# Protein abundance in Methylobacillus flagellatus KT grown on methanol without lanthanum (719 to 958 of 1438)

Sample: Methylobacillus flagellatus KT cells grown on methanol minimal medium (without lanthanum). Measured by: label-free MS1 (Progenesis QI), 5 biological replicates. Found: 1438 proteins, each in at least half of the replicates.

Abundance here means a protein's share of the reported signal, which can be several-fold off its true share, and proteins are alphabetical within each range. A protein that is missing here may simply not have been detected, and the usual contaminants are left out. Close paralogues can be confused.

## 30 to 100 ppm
- accD – Acetyl-coenzyme A carboxylase carboxyl transferase subunit beta
- aroA – 3-phosphoshikimate 1-carboxyvinyltransferase
- clpS – ATP-dependent Clp protease adapter protein ClpS
- coaD – Phosphopantetheine adenylyltransferase
- dapE – Succinyl-diaminopimelate desuccinylase
- dapF – Diaminopimelate epimerase
- dnaQ – DNA polymerase III subunit epsilon
- dsbD – Thiol:disulfide interchange protein DsbD
- dut – Deoxyuridine 5'-triphosphate nucleotidohydrolase
- engB – Probable GTP-binding protein EngB
- era – GTPase Era
- ftsE – Cell division ATP-binding protein FtsE
- hisG – ATP phosphoribosyltransferase
- hprK – HPr kinase/phosphorylase
- hscA – Chaperone protein HscA homolog
- hscB – Co-chaperone protein HscB homolog
- ispH – 4-hydroxy-3-methylbut-2-enyl diphosphate reductase
- kdsB – 3-deoxy-manno-octulosonate cytidylyltransferase
- lolD – Lipoprotein-releasing system ATP-binding protein LolD
- lptD – LPS-assembly protein LptD
- lptE – LPS-assembly lipoprotein LptE
- mfd – Transcription-repair-coupling factor
- Mfla_0032 – HemY_N domain-containing protein
- Mfla_0033 – Uroporphyrinogen-III C-methyltransferase
- Mfla_0074 – Two component, sigma54 specific, transcriptional regulator, Fis family
- Mfla_0111 – DUF4202 domain-containing protein
- Mfla_0118 – Cobaltochelatase CobN subunit
- Mfla_0119 – GATase cobBQ-type domain-containing protein
- Mfla_0120 – Corrinoid adenosyltransferase
- Mfla_0134 – TonB-dependent receptor
- Mfla_0139 – Lipopolysaccharide export system protein LptC
- Mfla_0141 – ABC transporter domain-containing protein
- Mfla_0142 – RNA polymerase sigma-54 factor
- Mfla_0174 – Uncharacterized protein
- Mfla_0212 – Biotin_lipoyl_2 domain-containing protein
- Mfla_0262 – Nif3-like dinuclear metal center hexameric protein
- Mfla_0306 – Magnesium transporter MgtE
- Mfla_0350 – HTH_8 domain-containing protein
- Mfla_0354 – DJ-1_PfpI domain-containing protein
- Mfla_0382 – RNA polymerase factor sigma-32
- Mfla_0390 – ABC1 domain-containing protein
- Mfla_0394 – Uncharacterized protein
- Mfla_0416 – TPM_phosphatase domain-containing protein
- Mfla_0431 – LysM domain-containing protein
- Mfla_0466 – Uncharacterized protein
- Mfla_0472 – HTH tetR-type domain-containing protein
- Mfla_0480 – Putative transmembrane protein
- Mfla_0482 – Putative transmembrane protein
- Mfla_0497 – Peptidyl-prolyl cis-trans isomerase
- Mfla_0505 – Nitrogen regulatory protein P-II
- Mfla_0518 – GreA/GreB family elongation factor
- Mfla_0527 – DUF481 domain-containing protein
- Mfla_0530 – GSDH domain-containing protein
- Mfla_0574 – MoCF_biosynth domain-containing protein
- Mfla_0583 – UPF0307 protein Mfla_0583
- Mfla_0633 – 4Fe-4S ferredoxin, iron-sulfur binding protein
- Mfla_0634 – FixH
- Mfla_0648 – Magnesium and cobalt efflux protein CorC
- Mfla_0685 – DUF4340 domain-containing protein
- Mfla_0696 – Probable protein kinase UbiB
- Mfla_0697 – Ubiquinone biosynthesis accessory factor UbiJ
- Mfla_0739 – Lactoylglutathione lyase
- Mfla_0740 – PTA_PTB domain-containing protein
- Mfla_0742 – Biotin_lipoyl_2 domain-containing protein
- Mfla_0756 – Sulfatase domain-containing protein
- Mfla_0763 – Glycosyl transferase, group 1
- Mfla_0764 – Methyltransf_21 domain-containing protein
- Mfla_0799 – Sulfate_transp domain-containing protein
- Mfla_0853 – Phos_pyr_kin domain-containing protein
- Mfla_0882 – VOC domain-containing protein
- Mfla_0889 – GSDH domain-containing protein
- Mfla_0892 – SGL domain-containing protein
- Mfla_0893 – Probable phosphoketolase
- Mfla_0908 – Propeptide, PepSY amd peptidase M4
- Mfla_0911 – Two component, sigma54 specific, transcriptional regulator, Fis family
- Mfla_0912 – Lipoprotein
- Mfla_0930 – Prephenate/arogenate dehydrogenase domain-containing protein
- Mfla_0938 – HMA domain-containing protein
- Mfla_0960 – DhaK domain-containing protein
- Mfla_1111 – T2SP_E domain-containing protein
- Mfla_1142 – DUF4124 domain-containing protein
- Mfla_1147 – TNase-like domain-containing protein
- Mfla_1230 – CobW C-terminal domain-containing protein
- Mfla_1233 – Ferric uptake regulator, Fur family
- Mfla_1241 – FIST domain protein
- Mfla_1242 – Response regulatory domain-containing protein
- Mfla_1243 – Response regulatory domain-containing protein
- Mfla_1251 – ABC transporter domain-containing protein
- Mfla_1261 – DNA recombination protein RmuC
- Mfla_1302 – Glutamine amidotransferase type-1 domain-containing protein
- Mfla_1315 – MltA-interacting MipA
- Mfla_1360 – Efflux pump membrane transporter
- Mfla_1361 – HlyD_D23 domain-containing protein
- Mfla_1381 – MurNAc-LAA domain-containing protein
- Mfla_1386 – Aminotran_1_2 domain-containing protein
- Mfla_1398 – Uncharacterized protein
- Mfla_1454 – Uncharacterized protein
- Mfla_1474 – Ste24 endopeptidase
- Mfla_1483 – SBP_bac_5 domain-containing protein
- Mfla_1492 – Arsenical resistance operon trans-acting repressor ArsD
- Mfla_1493 – HTH arsR-type domain-containing protein
- Mfla_1497 – TatD-related deoxyribonuclease
- Mfla_1513 – 7-methyl-GTP pyrophosphatase
- Mfla_1622 – TPR_REGION domain-containing protein
- Mfla_1648 – Aminodeoxychorismate synthase, subunit I
- Mfla_1661 – Beta-ribofuranosylaminobenzene 5'-phosphate synthase
- Mfla_1668 – DUF853 domain-containing protein
- Mfla_1669 – HTH lysR-type domain-containing protein
- Mfla_1685 – GGDEF domain-containing protein
- Mfla_1694 – SPOR domain-containing protein
- Mfla_1714 – Two component transcriptional regulator, LuxR family
- Mfla_1784 – Bac_luciferase domain-containing protein
- Mfla_1798 – Aldo_ket_red domain-containing protein
- Mfla_1822 – HTH OST-type domain-containing protein
- Mfla_1852 – DNA_pol_B_exo2 domain-containing protein
- Mfla_1853 – DUF1318 domain-containing protein
- Mfla_1855 – Putative nickel-responsive regulator
- Mfla_1868 – Uncharacterized protein
- Mfla_1883 – Cytochrome c domain-containing protein
- Mfla_1884 – VOC domain-containing protein
- Mfla_1890 – Phosphoserine phosphatase
- Mfla_1920 – FeS assembly protein IscX
- Mfla_1935 – CheW-like domain-containing protein
- Mfla_1938 – Chemotaxis protein
- Mfla_1939 – OmpA-like domain-containing protein
- Mfla_1940 – MotA_ExbB domain-containing protein
- Mfla_1951 – FlgN
- Mfla_1963 – Flagellar hook-associated protein
- Mfla_1965 – HDOD domain-containing protein
- Mfla_1977 – Flagellar motor switch protein FliG
- Mfla_1983 – Flagellar secretion chaperone FliS
- Mfla_1984 – Flagellar hook-associated protein 2
- Mfla_2004 – TIGR03790 family protein
- Mfla_2007 – UDP-glucose 4-epimerase
- Mfla_2016 – Glycosyl transferase, family 2
- Mfla_2028 – Bac_transf domain-containing protein
- Mfla_2035 – MxaL protein, putative
- Mfla_2037 – VWFA domain-containing protein
- Mfla_2039 – MxaS, protein involved in methanol oxidation
- Mfla_2045 – NAD(P)-bd_dom domain-containing protein
- Mfla_2046 – Nudix hydrolase domain-containing protein
- Mfla_2052 – NADH-quinone oxidoreductase subunit J
- Mfla_2055 – NADH-quinone oxidoreductase
- Mfla_2056 – NADH-quinone oxidoreductase subunit F
- Mfla_2079 – SPOR domain-containing protein
- Mfla_2106 – T2SP_E domain-containing protein
- Mfla_2112 – S1 motif domain-containing protein
- Mfla_2130 – Abhydrolase_2 domain-containing protein
- Mfla_2132 – Farnesyl-diphosphate synthase
- Mfla_2146 – AMP_N domain-containing protein
- Mfla_2147 – NTP_transferase domain-containing protein
- Mfla_2184 – SH3b domain-containing protein
- Mfla_2190 – Secondary thiamine-phosphate synthase enzyme
- Mfla_2197 – Lipoprotein
- Mfla_2199 – Uncharacterized protein
- Mfla_2204 – Putative phosphoenolpyruvate synthase regulatory protein
- Mfla_2220 – Trans-hexaprenyltranstransferase
- Mfla_2221 – Outer membrane efflux protein
- Mfla_2231 – AAA domain-containing protein
- Mfla_2244 – Pyruvate kinase
- Mfla_2282 – Putative lipoprotein-like protein
- Mfla_2287 – PilZ domain-containing protein
- Mfla_2308 – Thioredoxin domain-containing protein
- Mfla_2313 – PBPb domain-containing protein
- Mfla_2321 – HTH lysR-type domain-containing protein
- Mfla_2324 – GatB/Yqey
- Mfla_2328 – 7,8-dihydroneopterin aldolase
- Mfla_2345 – Aldo_ket_red domain-containing protein
- Mfla_2369 – Putative lipoprotein
- Mfla_2372 – HlyD_D23 domain-containing protein
- Mfla_2375 – C-type lysozyme inhibitor domain-containing protein
- Mfla_2385 – DUF502 domain-containing protein
- Mfla_2435 – Outer membrane efflux protein
- Mfla_2458 – Type IV pilus assembly protein PilP
- Mfla_2459 – Pilus assembly protein, PilO
- Mfla_2468 – Glutamine amidotransferase type-1 domain-containing protein
- Mfla_2484 – Endo/exonuclease/phosphatase domain-containing protein
- Mfla_2492 – Cell shape-determining protein MreC
- Mfla_2505 – FMN_red domain-containing protein
- Mfla_2511 – Ubiquinone biosynthesis accessory factor UbiK
- Mfla_2516 – Glutamate--cysteine ligase GshA
- Mfla_2529 – S4 RNA-binding domain-containing protein
- Mfla_2534 – Type I secretion outer membrane protein, TolC
- Mfla_2535 – Isochorismatase domain-containing protein
- Mfla_2543 – Fae domain-containing protein
- Mfla_2603 – Mrr_cat domain-containing protein
- Mfla_2604 – N-6 DNA methylase
- Mfla_2606 – Restriction modification system DNA specificity domain
- Mfla_2607 – Helicase ATP-binding domain-containing protein
- Mfla_2609 – PfkB domain-containing protein
- Mfla_2629 – 2OG-Fe dioxygenase family protein
- Mfla_2638 – Sulfur carrier protein ThiS
- Mfla_2639 – TPR_REGION domain-containing protein
- Mfla_2644 – Short-chain dehydrogenase/reductase SDR
- Mfla_2646 – Rieske domain-containing protein
- Mfla_2648 – Methyltransf_21 domain-containing protein
- Mfla_2658 – Membrane protein involved in aromatic hydrocarbon degradation
- Mfla_2733 – Sulfite reductase
- Mfla_2739 – Two component transcriptional regulator, winged helix family
- miaB – tRNA-2-methylthio-N(6)-dimethylallyladenosine synthase
- mnmA – tRNA-specific 2-thiouridylase MnmA
- mnmG – tRNA uridine 5-carboxymethylaminomethyl modification enzyme MnmG
- moaC – Cyclic pyranopterin monophosphate synthase
- mqo – Probable malate:quinone oxidoreductase
- msbA – ATP-dependent lipid A-core flippase
- murB – UDP-N-acetylenolpyruvoylglucosamine reductase
- murC – UDP-N-acetylmuramate--L-alanine ligase
- murD – UDP-N-acetylmuramoylalanine--D-glutamate ligase
- mutS1 – DNA mismatch repair protein MutS
- nadE – Glutamine-dependent NAD(+) synthetase
- nagZ – Beta-hexosaminidase
- nuoD – NADH-quinone oxidoreductase subunit D
- nusB – Transcription antitermination protein NusB
- panB – 3-methyl-2-oxobutanoate hydroxymethyltransferase
- panC – Pantothenate synthetase
- plsX – Phosphate acyltransferase
- pqqB – Coenzyme PQQ synthesis protein B
- pqqE – PqqA peptide cyclase
- queC – 7-cyano-7-deazaguanine synthase
- radA – DNA repair protein RadA
- rhlE – ATP-dependent RNA helicase RhlE
- rimM – Ribosome maturation factor RimM
- rimO – Ribosomal protein uS12 methylthiotransferase RimO
- rlmD – 23S rRNA (uracil(1939)-C(5))-methyltransferase RlmD
- rlpA – Endolytic peptidoglycan transglycosylase RlpA
- rnhA – Ribonuclease H
- rsfS – Ribosomal silencing factor RsfS
- rsmH – Ribosomal RNA small subunit methyltransferase H
- ruvA – Holliday junction branch migration complex subunit RuvA
- ruvB – Holliday junction branch migration complex subunit RuvB
- tatB – Sec-independent protein translocase protein TatB
- tolQ – Tol-Pal system protein TolQ
- trmB – tRNA (guanine-N(7)-)-methyltransferase
- trmJ – tRNA (cytidine/uridine-2'-O-)-methyltransferase TrmJ
- trpC – Indole-3-glycerol phosphate synthase
- tsaC – Threonylcarbamoyl-AMP synthase
- ureE – Urease accessory protein UreE
- uvrB – UvrABC system protein B
- yacG – DNA gyrase inhibitor YacG
- zapD – Cell division protein ZapD